Title: Homo sapiens RNA exonuclease 5 (REXO5)

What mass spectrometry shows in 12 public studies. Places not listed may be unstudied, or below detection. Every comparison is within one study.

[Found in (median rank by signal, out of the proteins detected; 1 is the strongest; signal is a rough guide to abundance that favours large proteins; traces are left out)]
- testis | #990 of 5700 (1 study)
- LS1034 cells | #3600 of 7900 (1 study)
- 22Rv1 cells | #3800 of 7300 (1 study)
- D283 Med cells | #5400 of 9600 (1 study)
- K562 cells | #5500 of 8200 (3 studies, 5100 to 5600)

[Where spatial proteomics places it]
- nucleus | NCI-H1568 cells

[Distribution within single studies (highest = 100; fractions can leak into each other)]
- KARPAS-45 cells 100, KOPN-8 cells 96, HPB-ALL cells 66, LC4-1 cells 55, down to Jurkat cells 13

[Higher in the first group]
- day 1 vs day 0 of neuronal differentiation — H9 human embryonic stem cells differentiating into induced neurons by NGN2 induction — 1.5x (n=2)
- day 2 vs day 0 of neuronal differentiation — H9 human embryonic stem cells differentiating into induced neurons by NGN2 induction — 1.5x (n=2)
- day 4 vs day 0 of neuronal differentiation — H9 human embryonic stem cells differentiating into induced neurons by NGN2 induction — 1.5x (n=2)
- day 6 vs day 0 of neuronal differentiation — H9 human embryonic stem cells differentiating into induced neurons by NGN2 induction — 1.8x (n=2); this study has 3 more such comparisons

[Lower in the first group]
- imatinib-resistant ImR vs parental K562, both drug-free — human K562 chronic myeloid leukemia cells and their imatinib-resistant derivative ImR — 1.5x (n=4)
- IFN-γ (48 h) vs no IFN-γ, both with PTP4A1 siRNA — human NCI-H1944 lung adenocarcinoma cells — 1.5x (n=3)
- 3 nM carfilzomib (16 h) vs DMSO — human OPM2 multiple myeloma cells — 1.4x (n=3)